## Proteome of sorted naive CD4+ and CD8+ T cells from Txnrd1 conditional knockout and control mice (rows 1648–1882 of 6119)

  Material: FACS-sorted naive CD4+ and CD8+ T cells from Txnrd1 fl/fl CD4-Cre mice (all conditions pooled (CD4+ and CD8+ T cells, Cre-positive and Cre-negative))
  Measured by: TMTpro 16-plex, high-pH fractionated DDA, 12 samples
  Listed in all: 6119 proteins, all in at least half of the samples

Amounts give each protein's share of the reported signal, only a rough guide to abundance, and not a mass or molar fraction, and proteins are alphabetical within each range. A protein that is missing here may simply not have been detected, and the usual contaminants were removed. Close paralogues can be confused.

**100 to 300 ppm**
  2310022A10Rik Uncharacterized protein C19orf47 homolog [Q8R3Y5]
  Aatf Protein AATF [Q9JKX4]
  Ablim1 Actin-binding LIM protein 1 [Q8K4G5]
  Acyp1 Acylphosphatase-1 [P56376]
  Akr1a1 Aldo-keto reductase family 1 member A1 [Q9JII6]
  Apmap Adipocyte plasma membrane-associated protein [Q9D7N9]
  Apool MICOS complex subunit Mic27 [Q78IK4]
  Arhgap30 Rho GTPase-activating protein 30 [Q640N3]
  Arid2 AT-rich interactive domain-containing protein 2 [E9Q7E2]
  Atox1 Copper transport protein ATOX1 [O08997]
  Atp6v1b2 V-type proton ATPase subunit B, brain isoform [P62814]
  Bag6 Large proline-rich protein BAG6 [Q9Z1R2]
  Bod1l Biorientation of chromosomes in cell division protein 1-like 1 [E9Q6J5]
  Bpnt1 3'(2'),5'-bisphosphate nucleotidase 1 [Q9Z0S1]
  Cc2d1b Coiled-coil and C2 domain-containing protein 1B [Q8BRN9]
  Cd8a T-cell surface glycoprotein CD8 alpha chain [P01731]
  Cd8b T-cell surface glycoprotein CD8 beta chain [P10300]
  Cdk1 Cyclin-dependent kinase 1 [P11440]
  Chmp2a Charged multivesicular body protein 2a [Q9DB34]
  Cltb Clathrin light chain B [Q6IRU5]
  Dcaf1 DDB1- and CUL4-associated factor 1 [Q80TR8]
  Dcaf13 DDB1- and CUL4-associated factor 13 [Q6PAC3]
  Ddx24 ATP-dependent RNA helicase DDX24 [Q9ESV0]
  Decr1 2,4-dienoyl-CoA reductase [(3E)-enoyl-CoA-producing], mitochondrial [Q9CQ62]
  Dhx30 ATP-dependent RNA helicase DHX30 [Q99PU8]
  Dhx36 ATP-dependent DNA/RNA helicase DHX36 [Q8VHK9]
  Dhx37 DEAH (Asp-Glu-Ala-His) box polypeptide 37 [Q6NZL1]
  Dnajc11 DnaJ homolog subfamily C member 11 [Q5U458]
  Ehmt2 Histone-lysine N-methyltransferase EHMT2 [Q9Z148]
  Eif1 Eukaryotic translation initiation factor 1 [P48024]
  Eif4g3 Eukaryotic translation initiation factor 4 gamma 3 [Q80XI3]
  Eloa Elongin-A [Q8CB77]
  Elob Elongin-B [P62869]
  Emb Embigin [P21995]
  Ewsr1 RNA-binding protein EWS [Q61545]
  Exosc1 Exosome complex component CSL4 [Q9DAA6]
  Fam98b Protein FAM98B [Q80VD1]
  Fmr1 Fragile X messenger ribonucleoprotein 1 [P35922]
  Fnbp1 Formin-binding protein 1 [Q80TY0]
  Frg1 Protein FRG1 [P97376]
  Gabpa GA-binding protein alpha chain [Q00422]
  Gfpt1 Glutamine--fructose-6-phosphate aminotransferase [isomerizing] 1 [P47856]
  Glod4 Glyoxalase domain-containing protein 4 [Q9CPV4]
  Gnas Guanine nucleotide-binding protein G(s) subunit alpha isoforms short [P63094]
  Gtf2f1 General transcription factor IIF subunit 1 [Q3THK3]
  Gyg1 Glycogenin-1 [Q9R062]
  H1-0 Histone H1.0 [P10922]
  Hectd1 E3 ubiquitin-protein ligase HECTD1 [Q69ZR2]
  Hibadh 3-hydroxyisobutyrate dehydrogenase, mitochondrial [Q99L13]
  Ikzf3 Zinc finger protein Aiolos [O08900]
  Impdh1 Inosine-5'-monophosphate dehydrogenase 1 [P50096]
  Ipo4 Importin-4 [Q8VI75]
  Isyna1 Inositol-3-phosphate synthase 1 [Q9JHU9]
  Kif2a Kinesin-like protein KIF2A [P28740]
  Ktn1 Kinectin [A0A087WQF8]
  Macrod1 ADP-ribose glycohydrolase MACROD1 [Q922B1]
  Mccc1 Methylcrotonoyl-CoA carboxylase subunit alpha, mitochondrial [Q99MR8]
  Mia2 MIA SH3 domain ER export factor 2 [H3BKH2]
  Nfkb1 Nuclear factor NF-kappa-B p105 subunit [P25799]
  Nfu1 NFU1 iron-sulfur cluster scaffold homolog, mitochondrial [Q9QZ23]
  Nle1 Notchless protein homolog 1 [Q8VEJ4]
  Nmral1 NmrA-like family domain-containing protein 1 [Q8K2T1]
  Noc2l Nucleolar complex protein 2 homolog [Q9WV70]
  Npepl1 Probable aminopeptidase NPEPL1 [Q6NSR8]
  Nsd1 Histone-lysine N-methyltransferase, H3 lysine-36 specific [O88491]
  Nub1 NEDD8 ultimate buster 1 [P54729]
  Oga Protein O-GlcNAcase [Q9EQQ9]
  Pabpc4 Polyadenylate-binding protein [Q91YZ8]
  Pcnt Pericentrin [P48725]
  Pgam5 Serine/threonine-protein phosphatase PGAM5, mitochondrial [Q8BX10]
  Phpt1 14 kDa phosphohistidine phosphatase [Q9DAK9]
  Pigt GPI-anchor transamidase component PIGT [Q8BXQ2]
  Ppan Suppressor of SWI4 1 homolog [Q91YU8]
  Ppie Peptidyl-prolyl cis-trans isomerase E [Q9QZH3]
  Ppil4 Peptidyl-prolyl cis-trans isomerase-like 4 [Q9CXG3]
  Ppp2r5a Serine/threonine-protein phosphatase 2A 56 kDa regulatory subunit alpha isoform [Q6PD03]
  Prim1 DNA primase small subunit [P20664]
  Prkar2b cAMP-dependent protein kinase type II-beta regulatory subunit [P31324]
  Prkcd Protein kinase C delta type [P28867]
  Prrc2a Protein PRRC2A [Q7TSC1]
  Psmb6 Proteasome subunit beta type-6 [Q60692]
  Psmg1 Proteasome assembly chaperone 1 [Q9JK23]
  Pus1 Pseudouridylate synthase 1 homolog [Q9WU56]
  Qdpr Dihydropteridine reductase [Q8BVI4]
  Rassf2 Ras association domain-containing protein 2 [Q8BMS9]
  Rcn2 Reticulocalbin-2 [Q8BP92]
  Rfc5 Replication factor C subunit 5 [Q9D0F6]
  Rftn1 Raftlin [Q6A0D4]
  Rpap3 RNA polymerase II-associated protein 3 [Q9D706]
  Rtn4 Reticulon-4 [Q99P72]
  Sbds Ribosome maturation protein SBDS [P70122]
  Sh3bp1 SH3 domain-binding protein 1 [P55194]
  Slc25a22 Mitochondrial glutamate carrier 1 [Q9D6M3]
  Snip1 Smad nuclear-interacting protein 1 [Q8BIZ6]
  Ssr1 Translocon-associated protein subunit alpha [Q9CY50]
  Strip1 Striatin-interacting protein 1 [Q8C079]
  Tcf12 Transcription factor 12 [Q61286]
  Tecr Very-long-chain enoyl-CoA reductase [Q9CY27]
  Tiprl TIP41-like protein [Q8BH58]
  Tm9sf2 Transmembrane 9 superfamily member 2 [P58021]
  Tmem214 Transmembrane protein 214 [Q8BM55]
  Tor1aip1 Torsin-1A-interacting protein 1 [Q921T2]
  Tubg1/Tubg2 Tubulin gamma-1 chain [P83887]
  Ufd1 Ubiquitin recognition factor in ER-associated degradation protein 1 [P70362]
  Vbp1 Prefoldin subunit 3 [P61759]
  Vps52 Vacuolar protein sorting-associated protein 52 homolog [Q8C754]
  Wdhd1 WD repeat and HMG-box DNA-binding protein 1 [P59328]
  Wtap Pre-mRNA-splicing regulator WTAP [Q9ER69]
  Xpnpep1 Xaa-Pro aminopeptidase 1 [Q6P1B1]
  Znf830 Zinc finger protein 830 [Q8R1N0]
  Zranb2 Zinc finger Ran-binding domain-containing protein 2 [Q9R020]

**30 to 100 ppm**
  Aak1 AP2-associated protein kinase 1 [Q3UHJ0]
  Abi3 ABI gene family member 3 [Q8BYZ1]
  Acss2 Acetyl-coenzyme A synthetase, cytoplasmic [Q9QXG4]
  Actr1a Alpha-centractin [P61164]
  Adar Double-stranded RNA-specific adenosine deaminase [Q99MU3]
  Add1 Alpha-adducin [Q9QYC0]
  Adrm1 Proteasomal ubiquitin receptor ADRM1 [Q9JKV1]
  Agps Alkyldihydroxyacetonephosphate synthase, peroxisomal [Q8C0I1]
  Akr7a2 Aflatoxin B1 aldehyde reductase member 2 [Q8CG76]
  Ankfy1 Rabankyrin-5 [Q810B6]
  Bcl2l13 Bcl-2-like protein 13 [P59017]
  Ccdc124 Coiled-coil domain-containing protein 124 [Q9D8X2]
  Ccdc47 PAT complex subunit CCDC47 [Q9D024]
  Celf1 CUGBP Elav-like family member 1 [P28659]
  Ciapin1 Anamorsin [Q8WTY4]
  Cnot3 CCR4-NOT transcription complex subunit 3 [Q8K0V4]
  Cops3 COP9 signalosome complex subunit 3 [O88543]
  Cops5 COP9 signalosome complex subunit 5 [O35864]
  Cstb Cystatin-B [Q62426]
  Cyc1 Cytochrome c1, heme protein, mitochondrial [Q9D0M3]
  Ddx52 Probable ATP-dependent RNA helicase DDX52 [Q8K301]
  Dgka Diacylglycerol kinase alpha [O88673]
  Dnaja1 DnaJ homolog subfamily A member 1 [P63037]
  Dpf2 Zinc finger protein ubi-d4 [Q61103]
  Eed Polycomb protein EED [Q921E6]
  Ehmt1 Histone-lysine N-methyltransferase EHMT1 [Q5DW34]
  Eif3h Eukaryotic translation initiation factor 3 subunit H [Q91WK2]
  Emc7 Endoplasmic reticulum membrane protein complex subunit 7 [Q9EP72]
  Ep300 Histone acetyltransferase p300 [B2RWS6]
  Eps15 Epidermal growth factor receptor substrate 15 [P42567]
  Fam76b Protein FAM76B [Q80XP8]
  Ftl1 Ferritin light chain 1 [P29391]
  Get3 ATPase GET3 [O54984]
  Gimap1 GTPase IMAP family member 1 [P70224]
  Grhpr Glyoxylate reductase/hydroxypyruvate reductase [Q91Z53]
  Ilk Scaffold protein ILK [O55222]
  Ilvbl 2-hydroxyacyl-CoA lyase 2 [Q8BU33]
  Incenp Inner centromere protein [Q9WU62]
  Irf2bp1 Interferon regulatory factor 2-binding protein 1 [Q8R3Y8]
  Kat7 Histone acetyltransferase KAT7 [Q5SVQ0]
  Kif22 Kinesin-like protein KIF22 [Q3V300]
  Kifc1 Kinesin-like protein KIFC1 [Q9QWT9]
  Lims1 LIM and senescent cell antigen-like-containing domain protein 1 [Q99JW4]
  Lman1 Protein ERGIC-53 [Q9D0F3]
  Lrrc40 Leucine-rich repeat-containing protein 40 [Q9CRC8]
  Ly9 T-lymphocyte surface antigen Ly-9 [Q01965]
  Lypla2 Acyl-protein thioesterase 2 [Q9WTL7]
  Manba Beta-mannosidase [Q8K2I4]
  Mat2b Methionine adenosyltransferase 2 subunit beta [Q99LB6]
  Mbd1 Methyl-CpG-binding domain protein 1 [Q9Z2E2]
  Med1 Mediator of RNA polymerase II transcription subunit 1 [Q925J9]
  Mepce 7SK snRNA methylphosphate capping enzyme [Q8K3A9]
  Mesd LRP chaperone MESD [Q9ERE7]
  Metap1 Methionine aminopeptidase 1 [Q8BP48]
  Mrpl9 Large ribosomal subunit protein bL9m [Q99N94]
  Mrps23 Small ribosomal subunit protein mS23 [Q8VE22]
  Myh1 Myosin-1 [Q5SX40]
  Myo1c Unconventional myosin-Ic [Q9WTI7]
  Myo1f Unconventional myosin-If [P70248]
  Ndufb9 NADH dehydrogenase [ubiquinone] 1 beta subcomplex subunit 9 [Q9CQJ8]
  Nedd4 E3 ubiquitin-protein ligase NEDD4 [P46935]
  Nhlrc2 NHL repeat-containing protein 2 [Q8BZW8]
  Nipsnap3b Protein NipSnap homolog 3B [Q9CQE1]
  Nosip Nitric oxide synthase-interacting protein [Q9D6T0]
  Nploc4 Nuclear protein localization protein 4 homolog [P60670]
  Ogfr Opioid growth factor receptor [Q99PG2]
  P10404 MLV-related proviral Env polyprotein
  Paf1 RNA polymerase II-associated factor 1 homolog [Q8K2T8]
  Pafah1b2 Platelet-activating factor acetylhydrolase IB subunit alpha2 [Q61206]
  Papola Poly(A) polymerase alpha [Q61183]
  Parg Poly(ADP-ribose) glycohydrolase [O88622]
  Pcif1 mRNA (2'-O-methyladenosine-N(6)-)-methyltransferase [P59114]
  Pdcd5 Programmed cell death protein 5 [P56812]
  Pelp1 Proline-, glutamic acid- and leucine-rich protein 1 [Q9DBD5]
  Pkn1 Serine/threonine-protein kinase N1 [P70268]
  Pogz Pogo transposable element with ZNF domain [Q8BZH4]
  Pold3 DNA polymerase delta subunit 3 [Q9EQ28]
  Pole DNA polymerase epsilon catalytic subunit A [Q9WVF7]
  Ppp6r1 Serine/threonine-protein phosphatase 6 regulatory subunit 1 [Q7TSI3]
  Preb Guanine nucleotide-exchange factor SEC12 [Q9WUQ2]
  Prpf38a Pre-mRNA-splicing factor 38A [Q4FK66]
  Ptbp3 Polypyrimidine tract-binding protein 3 [Q8BHD7]
  Ptcd3 Small ribosomal subunit protein mS39 [Q14C51]
  Qki KH domain-containing RNA-binding protein QKI [Q9QYS9]
  Rap1gds1 Rap1 GTPase-GDP dissociation stimulator 1 [E9Q912]
  Rbm27 RNA-binding protein 27 [Q5SFM8]
  Ripor2 Rho family-interacting cell polarization regulator 2 [Q80U16]
  Rnaseh2b Ribonuclease H2 subunit B [Q80ZV0]
  Rplp1 Large ribosomal subunit protein P1 [P47955]
  Rragc/Rragd Ras-related GTP-binding protein C [Q99K70]
  Rrp1 Ribosomal RNA processing protein 1 homolog A [P56183]
  Rsf1 Remodeling and spacing factor 1 [E9PWW9]
  Sash3 SAM and SH3 domain-containing protein 3 [Q8K352]
  Sbno1 Protein strawberry notch homolog 1 [Q689Z5]
  Scaf8 SR-related and CTD-associated factor 8 [Q6DID3]
  Scly Selenocysteine lyase [Q9JLI6]
  Serpinb6 Serpin B6 [Q60854]
  Shmt1 Serine hydroxymethyltransferase, cytosolic [P50431]
  Snrpb2 U2 small nuclear ribonucleoprotein B'' [Q9CQI7]
  Snrpd3 Small nuclear ribonucleoprotein Sm D3 [P62320]
  Snx1 Sorting nexin-1 [Q9WV80]
  Spen Msx2-interacting protein [Q62504]
  Srbd1 S1 RNA-binding domain-containing protein 1 [Q497V5]
  Ssr4 Translocon-associated protein subunit delta [Q62186]
  Stat6 Signal transducer and transcription activator 6 [P52633]
  Sting1 Stimulator of interferon genes protein [Q3TBT3]
  Stk26 Serine/threonine-protein kinase 26 [Q99JT2]
  Stoml2 Stomatin-like protein 2, mitochondrial [Q99JB2]
  Strbp Spermatid perinuclear RNA-binding protein [Q91WM1]
  Supv3l1 ATP-dependent RNA helicase SUPV3L1, mitochondrial [Q80YD1]
  Tpd52l2 Tumor protein D54 [Q9CYZ2]
  Trim33 E3 ubiquitin-protein ligase TRIM33 [Q99PP7]
  Trmt10c tRNA methyltransferase 10 homolog C [Q3UFY8]
  Trmt112 Multifunctional methyltransferase subunit TRM112-like protein [Q9DCG9]
  Twnk Twinkle mtDNA helicase [Q8CIW5]
  Txndc5 Thioredoxin domain-containing protein 5 [Q91W90]
  Ubap2 Ubiquitin-associated protein 2 [Q91VX2]
  Uchl5 Ubiquitin carboxyl-terminal hydrolase isozyme L5 [Q9WUP7]
  Ugp2 UTP--glucose-1-phosphate uridylyltransferase [Q91ZJ5]
  Vapb Vesicle-associated membrane protein-associated protein B [Q9QY76]
  Washc5 WASH complex subunit 5 [Q8C2E7]
  Xrcc1 DNA repair protein XRCC1 [Q60596]
  Xrn1 5'-3' exoribonuclease 1 [P97789]
  Zmpste24 CAAX prenyl protease 1 homolog [Q80W54]